Protein abundance in J774A.1 mouse macrophages infected with Mycobacterium smegmatis grown in 7H9 broth with glycerol (1 to 216 of 432)

J774A.1 mouse macrophages were infected with the fast-growing, non-pathogenic Mycobacterium smegmatis at a high multiplicity of infection. Gentamicin was added after one hour to kill bacteria that remained outside the cells, and the cells were harvested 12 hours after infection. The bacteria had been grown in standard Middlebrook 7H9 broth with glycerol as the carbon source. Only mouse proteins were searched, so bacterial proteins are not represented.

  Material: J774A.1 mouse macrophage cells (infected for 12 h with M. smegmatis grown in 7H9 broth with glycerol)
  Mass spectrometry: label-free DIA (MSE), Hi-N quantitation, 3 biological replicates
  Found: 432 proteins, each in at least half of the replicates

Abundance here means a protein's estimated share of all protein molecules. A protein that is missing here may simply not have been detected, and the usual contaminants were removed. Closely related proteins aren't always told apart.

Symbol,Protein name,Amount (ppm)
Actb/Actg1,"Actin, cytoplasmic 1",88000
H4c1,Histone H4,36000
H3-5/H3c1/H3c2/…,Histone H3.3C,21000
H2bc7/H2bc3/H2bc12/…,Histone H2B type 1-F/J/L,18000
Pgam1/Pgam2,Phosphoglycerate mutase 1,15000
Hsp90ab1,Heat shock protein HSP 90-beta,14000
Gapdh,Glyceraldehyde-3-phosphate dehydrogenase,12000
Eef1a1,Elongation factor 1-alpha 1,11000
Coro1a,Coronin-1A,11000
Ncl,Nucleolin,9100
Ldha,L-lactate dehydrogenase A chain,8000
Rpl27,Large ribosomal subunit protein eL27,8000
Tubb5,Tubulin beta-5 chain,7400
Rack1,Small ribosomal subunit protein RACK1,7200
Vim,Vimentin,7200
Rpl4,Large ribosomal subunit protein uL4,7100
Pkm,Pyruvate kinase PKM,6700
Rac2/Rac1/Rac3,Ras-related C3 botulinum toxin substrate 2,6500
H1-3/H1-2,Histone H1.3,6400
Myh9,Myosin-9,6200
Rps8,Small ribosomal subunit protein eS8,6200
Plec,Plectin,6100
Rps27a/Ubb/Ubc/…,Ubiquitin-ribosomal protein eS31 fusion protein,6000
Rpl12,Large ribosomal subunit protein uL11,5800
Rpl7,Large ribosomal subunit protein uL30,5800
Rps3,Small ribosomal subunit protein uS3,5700
Rps2,Small ribosomal subunit protein uS5,5600
Rpl7a,Large ribosomal subunit protein eL8,5400
Eef2,Elongation factor 2,5300
Rpl15,Large ribosomal subunit protein eL15,5300
H1-4/H1-6,Histone H1.4,5200
Rplp0,Large ribosomal subunit protein uL10,5200
Rps3a,Small ribosomal subunit protein eS1,5100
Rps6,Small ribosomal subunit protein eS6,5100
Rpl3,Large ribosomal subunit protein uL3,5000
Rpl10,Large ribosomal subunit protein uL16,5000
Rpl19,Large ribosomal subunit protein eL19,5000
Ppia,Peptidyl-prolyl cis-trans isomerase A,4900
Msr1,Macrophage scavenger receptor types I and II,4700
Rpl18a,Large ribosomal subunit protein eL20,4700
H1-5,Histone H1.5,4600
Calr,Calreticulin,4500
Trim28,Transcription intermediary factor 1-beta,4500
Arpc1b,Actin-related protein 2/3 complex subunit 1B,4500
Rpl5,Large ribosomal subunit protein uL18,4400
Canx,Calnexin,4400
Rpl18,Large ribosomal subunit protein eL18,4400
Caprin1,Caprin-1,4300
Myl12b/Myl9,Myosin regulatory light chain 12B,4300
Hspa5,Endoplasmic reticulum chaperone BiP,4200
Rpl13a,Large ribosomal subunit protein uL13,4200
Msn,Moesin,4200
Cfl1/Cfl2,Cofilin-1,4000
Lmnb1,Lamin-B1,4000
Slc25a5/Slc25a31,ADP/ATP translocase 2,4000
Cse1l,Exportin-2,4000
Rps14,Small ribosomal subunit protein uS11,3900
Hspd1,"60 kDa heat shock protein, mitochondrial",3900
Atp5f1b,"ATP synthase F(1) complex catalytic subunit beta, mitochondrial",3700
Hspa8,Heat shock cognate 71 kDa protein,3700
Cdc37,Hsp90 co-chaperone Cdc37,3700
Rpl8,Large ribosomal subunit protein uL2,3600
Atp5f1a,"ATP synthase F(1) complex subunit alpha, mitochondrial",3600
Hsp90b1,Endoplasmin,3600
Rpl28,Large ribosomal subunit protein eL28,3600
Clic1,Chloride intracellular channel protein 1,3500
Cct5,T-complex protein 1 subunit epsilon,3500
Psmd3,26S proteasome non-ATPase regulatory subunit 3,3500
Ifitm3/Ifitm2,Interferon-induced transmembrane protein 3,3500
Fbl/Fbll1,rRNA 2'-O-methyltransferase fibrillarin,3500
Tkt,Transketolase,3300
Phb2,Prohibitin-2,3300
Lmna,Prelamin-A/C,3300
Sqstm1,Sequestosome-1,3300
Anxa2,Annexin A2,3200
Rps18,Small ribosomal subunit protein uS13,3200
Kalrn,Kalirin,3200
Sptan1,"Spectrin alpha chain, non-erythrocytic 1",3200
Prdx1,Peroxiredoxin-1,3200
Rpl22,Large ribosomal subunit protein eL22,3100
Gnb2,Guanine nucleotide-binding protein G(I)/G(S)/G(T) subunit beta-2,3100
Rpl13,Large ribosomal subunit protein eL13,3100
Hnrnpa3,Heterogeneous nuclear ribonucleoprotein A3,3100
Myl6/Myl1/Myl6b,Myosin light polypeptide 6,3000
Rplp2,Large ribosomal subunit protein P2,3000
Rpl17,Large ribosomal subunit protein uL22,3000
Rps13,Small ribosomal subunit protein uS15,3000
Lrp1b,Low-density lipoprotein receptor-related protein 1B,3000
Rpl30,Large ribosomal subunit protein eL30,2900
Iap,IgE-binding protein,2900
Rps11,Small ribosomal subunit protein uS17,2900
Hnrnpl,Heterogeneous nuclear ribonucleoprotein L,2900
Phb1,Prohibitin 1,2900
Rpl23a,Large ribosomal subunit protein uL23,2800
Rpl36a,Large ribosomal subunit protein eL42,2800
Cad,Multifunctional protein CAD,2800
Rpn1,Dolichyl-diphosphooligosaccharide--protein glycosyltransferase subunit 1,2800
Ddx5,Probable ATP-dependent RNA helicase DDX5,2800
Rpl23,Large ribosomal subunit protein uL14,2700
Rpl14,Large ribosomal subunit protein eL14,2700
Atp5pd,"ATP synthase peripheral stalk subunit d, mitochondrial",2700
Hsp90aa1,Heat shock protein HSP 90-alpha,2600
Uqcrc1,"Cytochrome b-c1 complex subunit 1, mitochondrial",2600
Rps27l/Rps27,Small ribosomal subunit protein eS27-like,2600
Pa2g4,Proliferation-associated protein 2G4,2600
Cltc,Clathrin heavy chain 1,2600
Oasl1,2'-5'-oligoadenylate synthase-like protein 1,2600
Myh11,Myosin-11,2500
Immt,MICOS complex subunit Mic60,2500
Atp1a2,Sodium/potassium-transporting ATPase subunit alpha-2,2500
Atp1a1/Atp1a3,Sodium/potassium-transporting ATPase subunit alpha-1,2500
Rpl9,Large ribosomal subunit protein uL6,2500
Pgk1,Phosphoglycerate kinase 1,2500
Eprs1,Bifunctional glutamate/proline--tRNA ligase,2500
Cyb5a,Cytochrome b5,2500
Macf1,Microtubule-actin cross-linking factor 1,2400
D1Pas1/Ddx3y/Ddx3x,Putative ATP-dependent RNA helicase Pl10,2400
Rps17,Small ribosomal subunit protein eS17,2400
Atp5pb,"ATP synthase peripheral stalk subunit b, mitochondrial",2400
Pdia3,Protein disulfide-isomerase A3,2400
Ybx1,Y-box-binding protein 1,2400
Dnaja2,DnaJ homolog subfamily A member 2,2400
Rps26,Small ribosomal subunit protein eS26,2300
Wdr17,WD repeat domain 17,2300
Pgd,"6-phosphogluconate dehydrogenase, decarboxylating",2300
Wdr1,WD repeat-containing protein 1,2300
Actr3,Actin-related protein 3,2300
Rpl35a,Large ribosomal subunit protein eL33,2200
Hnrnpa1,Heterogeneous nuclear ribonucleoprotein A1,2200
Aldoa,Fructose-bisphosphate aldolase A,2200
Tubb6,Tubulin beta-6 chain,2200
Hmgb2,High mobility group protein B2,2200
Cux1,Protein CASP,2200
Myh14,Myosin-14,2200
Uqcrc2,"Cytochrome b-c1 complex subunit 2, mitochondrial",2100
Cs,"Citrate synthase, mitochondrial",2100
Rhog/Rhoq/Rhoj,Rho-related GTP-binding protein RhoG,2000
Hspa9,"Stress-70 protein, mitochondrial",2000
Rps20,Small ribosomal subunit protein uS10,2000
Rpl37a,Large ribosomal subunit protein eL43,2000
Npm1,Nucleophosmin,2000
C1qbp,"Complement component 1 Q subcomponent-binding protein, mitochondrial",2000
Mybbp1a,Myb-binding protein 1A,2000
Got2,"Aspartate aminotransferase, mitochondrial",2000
Dars1,"Aspartate--tRNA ligase, cytoplasmic",2000
Ina,Alpha-internexin,2000
Ywhaz,14-3-3 protein zeta/delta,2000
Hnrnph2/Hnrnph1,Heterogeneous nuclear ribonucleoprotein H2,1900
Flna,Filamin-A,1900
Srsf2,Serine/arginine-rich splicing factor 2,1900
Eif3l,Eukaryotic translation initiation factor 3 subunit L,1900
Vcp,Transitional endoplasmic reticulum ATPase,1900
Fermt3,Fermitin family homolog 3,1900
Vdac2,Non-selective voltage-gated ion channel VDAC2,1900
Eno1,Alpha-enolase,1900
Myh10,Myosin-10,1800
Actn4,Alpha-actinin-4,1800
Vdac1,Non-selective voltage-gated ion channel VDAC1,1800
Rnh1,Ribonuclease inhibitor,1800
Eif4a1,Eukaryotic initiation factor 4A-I,1800
M6pr,Cation-dependent mannose-6-phosphate receptor,1800
Bsg,Basigin,1800
Glud1,"Glutamate dehydrogenase 1, mitochondrial",1800
Hnrnpa2b1,Heterogeneous nuclear ribonucleoproteins A2/B1,1700
Atp2a2,Sarcoplasmic/endoplasmic reticulum calcium ATPase 2,1700
P4hb,Protein disulfide-isomerase,1700
Snd1,Staphylococcal nuclease domain-containing protein 1,1700
Ep400,E1A-binding protein p400,1700
Tuba4a,Tubulin alpha-4A chain,1700
Ran/Rasl2-9,GTP-binding nuclear protein Ran,1700
Gnai2,Guanine nucleotide-binding protein G(i) subunit alpha-2,1700
Akr1a1,Aldo-keto reductase family 1 member A1,1700
Aldh2,"Aldehyde dehydrogenase, mitochondrial",1700
Srsf1,Serine/arginine-rich splicing factor 1,1700
Rpl34,Large ribosomal subunit protein eL34,1700
Ddx21,Nucleolar RNA helicase 2,1700
Anxa5,Annexin A5,1700
Lcp1,Plastin-2,1600
Iqgap1,Ras GTPase-activating-like protein IQGAP1,1600
Actr2,Actin-related protein 2,1600
Rab1b/Rab1a,Ras-related protein Rab-1B,1600
Capg,Macrophage-capping protein,1600
Rps12,Small ribosomal subunit protein eS12,1500
Cyb5b,Cytochrome b5 type B,1500
Tcp1,T-complex protein 1 subunit alpha,1500
Dnm2/Dnm1,Dynamin-2,1500
Sars1,"Serine--tRNA ligase, cytoplasmic",1500
Atp2a1,Sarcoplasmic/endoplasmic reticulum calcium ATPase 1,1500
Cct3,T-complex protein 1 subunit gamma,1500
Hsph1,Heat shock protein 105 kDa,1500
Rps9,Small ribosomal subunit protein uS4,1500
Clic4,Chloride intracellular channel protein 4,1500
Hnrnpu,Heterogeneous nuclear ribonucleoprotein U,1500
Fasn,Fatty acid synthase,1500
Dhx9,ATP-dependent RNA helicase A,1500
Ctsb,Cathepsin B,1500
Kat6b,Histone acetyltransferase KAT6B,1500
Dnmt1,DNA (cytosine-5)-methyltransferase 1,1500
Eif2s3x,"Eukaryotic translation initiation factor 2 subunit 3, X-linked",1400
Rpl22l1,Ribosomal protein eL22-like 1,1400
Mpeg1,Macrophage-expressed gene 1 protein,1400
Uqcrh,"Cytochrome b-c1 complex subunit 6, mitochondrial",1400
Cct4,T-complex protein 1 subunit delta,1400
Rpn2,Dolichyl-diphosphooligosaccharide--protein glycosyltransferase subunit 2,1400
Aco2,"Aconitate hydratase, mitochondrial",1400
Bub3,Mitotic checkpoint protein BUB3,1400
Srsf3,Serine/arginine-rich splicing factor 3,1400
Lars1,"Leucine--tRNA ligase, cytoplasmic",1400
Dnajb11,DnaJ homolog subfamily B member 11,1400
Dnah3,Dynein axonemal heavy chain 3,1300
Psmd1,26S proteasome non-ATPase regulatory subunit 1,1300
Ccdc88c,Protein Daple,1300
Ctsd,Cathepsin D,1300
Mcm5,DNA replication licensing factor MCM5,1300
Rps15a,Small ribosomal subunit protein uS8,1300
Akap9,A-kinase anchor protein 9,1300

Actin, histones, glycolytic enzymes and ribosomal proteins dominate, with the macrophage scavenger receptor and coronin-1A among the abundant proteins. This profile fits a phagocytic cell line.